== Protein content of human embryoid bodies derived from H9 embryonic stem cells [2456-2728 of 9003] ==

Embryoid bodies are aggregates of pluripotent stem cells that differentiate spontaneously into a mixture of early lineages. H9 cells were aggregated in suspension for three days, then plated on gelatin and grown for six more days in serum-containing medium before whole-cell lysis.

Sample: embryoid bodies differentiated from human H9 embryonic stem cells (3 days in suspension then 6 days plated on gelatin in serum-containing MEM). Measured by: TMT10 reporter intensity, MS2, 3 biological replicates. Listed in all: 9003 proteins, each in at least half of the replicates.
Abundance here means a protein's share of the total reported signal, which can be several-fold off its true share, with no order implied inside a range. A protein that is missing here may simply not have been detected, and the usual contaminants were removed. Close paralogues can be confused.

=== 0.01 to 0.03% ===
• AACS
• AARS2
• ABCB7
• ACAD8
• ACAP2
• ADA
• AIMP2
• ALDH1A3
• ANAPC4
• ANAPC5
• ANKRD28
• ANKS1A
• ANO10
• AP3M1
• ARAP3
• ARF6
• ARHGEF40
• ARMC6
• ASRGL1
• ATL1
• ATL2
• ATP6V1H
• BCAM
• BCKDHA
• BLVRA
• C1orf198
• CCDC25
• CCDC86
• CCNA2
• CCS
• CD109
• CDCA2
• CDK13
• CDK5RAP3
• CEP192
• CETN2
• CFL2
• CHTF18
• CKAP2
• CLNS1A
• CLPB
• CMBL
• CNOT2
• COG1
• COIL
• COQ5
• COX5A
• COX5B
• CREBBP
• CTBP2
• CTSA
• DAAM1
• DBR1
• DCUN1D1
• DDX41
• DHCR24
• DNAJC3
• DNPEP
• DOCK10
• DPP9
• DSN1
• DTD1
• DTYMK
• DVL2
• DYRK1A
• ECH1
• EIF4ENIF1
• ELMOD2
• EPHA4
• EPHX1
• ESD
• FAF2
• FAM136A
• FASTKD5
• FBLIM1
• FKBP9
• FOXK1
• FRYL
• FSD1
• GAP43
• GLMN
• GNA11
• GNL3L
• GNPAT
• GOLGA5
• GOLIM4
• GOPC
• GPC1
• GPX7
• GSTK1
• H2AZ2/H2AZ1
• HACL1
• HAUS3
• HEBP2
• HEXA
• HMGN2
• HMOX2
• IDH3B
• IDI1
• IFT140
• IFT27
• INTS3
• INTS9
• ISY1
• ITGA5
• JPT1
• KIDINS220
• KIF14
• KIF20A
• KIF22
• KIF3A
• LCMT1
• LGMN
• LSG1
• LSM2
• LZIC
• MALT1
• MAN2B1
• MANF
• MAPK3
• MED24
• METTL16
• MFN1
• MFN2
• MIA2
• MICALL1
• MICU1
• MRPS27
• MRPS31
• MRPS9
• MT-CO2
• MTCH2
• MYG1
• MYO1D
• NAA35
• NBEA
• NCK1
• NDUFA2
• NDUFA9
• NDUFS3
• NDUFV2
• NEPRO
• NOB1
• NUDT11
• NUP37
• NUSAP1
• NXN
• OCRL
• ORC5
• P4HA2
• PAFAH1B2
• PAK4
• PCNT
• PDCD5
• PELO
• PEX19/DCAF8
• PGAP1
• PHF2
• PIR
• PLBD2
• PNPLA6
• POLR1E
• POP1
• PPIL3
• PPP1R21
• PPP1R7
• PPP4R1
• PPT1
• PQBP1
• PRCP
• PRIM2
• PRKAG1
• PRKCD
• PRPF39
• PRXL2A
• PTPA
• PUS1
• RAB13
• RABGGTA
• RAF1
• RBM5
• RPF2
• RPS26/RPS26P11
• RRP15
• RRP8
• S100A13
• SAMHD1
• SDC2
• SEC22B
• SEC24A
• SEC24B
• SEC61A1
• SEC62
• SEMA6A
• SENP3
• SEPTIN3
• SEPTIN5
• SFRP1
• SH3BGRL
• SHPK
• SMPD4
• SMTN
• SNTB2
• SNX17
• SORBS2
• SPARC
• SRSF5
• STK33
• STK39
• STRN3
• STRN4
• STX18
• STX5
• TAB1
• TAOK1
• TCEAL4
• TENM3
• TFCP2
• THADA
• THOC6
• THOC7
• TIA1
• TIMM50
• TMED10
• TOLLIP
• TOMM34
• TP53BP2
• TRIP4
• TSN
• TTK
• TWF1
• UBE2M
• UBXN1
• UGGT2
• UQCRFS1/UQCRFS1P1
• USP19
• UTP11
• UTP18
• VEZF1
• VPS13A
• VPS29
• VSNL1
• VTA1
• WDR43
• WDR46
• WRN
• WRNIP1
• WTAP
• XPC
• XXYLT1
• YARS2
• ZCCHC3
• ZPR1
• ZZEF1

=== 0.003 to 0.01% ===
• AGTPBP1
• AHCYL1
• BIRC2
• CARS2
• CHMP2A
• CRAT
• EEF1A2
• ELP3
• ERCC2
• KIRREL1
• LRRC57
• NAPRT
• PALM
• PGAM5
• RBM15B
• SPECC1
• SRFBP1
• STON1
• ZCCHC8